rtn3 – Reticulon, Danio rerio [Q7ZUD6]

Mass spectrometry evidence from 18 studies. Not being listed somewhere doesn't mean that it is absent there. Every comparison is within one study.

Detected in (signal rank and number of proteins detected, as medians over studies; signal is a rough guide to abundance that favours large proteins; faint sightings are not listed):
- larval trunk: rank 320 of 5700 (1 study)
- embryo: rank 340 of 3800 (3 studies, 230 to 2600)
- eye: rank 270 of 1700 (2 studies, 250 to 300)
- tectum and habenula: rank 200 of 720 (1 study)
- medulla oblongata: rank 180 of 580 (1 study)
- telencephalon: rank 210 of 700 (1 study)
- atrium: rank 580 of 5300 (1 study)
- ventricle: rank 630 of 5000 (1 study)
- endothelial cells: rank 400 of 2000 (1 study)
- liver: rank 720 of 5200 (1 study)
- larva: rank 360 of 1300 (1 study)
- gastrointestinal tract: rank 420 of 1700 (1 study)
- heart atrium: rank 350 of 830 (1 study)
- heart: rank 570 of 1200 (1 study)
- sperm: rank 2600 of 4700 (1 study)
- PAC2 cells: rank 3100 of 6400 (1 study)

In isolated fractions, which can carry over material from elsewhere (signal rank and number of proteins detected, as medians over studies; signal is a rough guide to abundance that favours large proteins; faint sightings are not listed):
- skeletal muscle, mitochondria: rank 230 of 1100 (1 study)
- lens, nucleus: rank 330 of 1500 (1 study)

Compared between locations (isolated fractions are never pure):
- lens of adult wild-type AB zebrafish; lens nucleus vs lens cortex: 2.1× higher (n=3)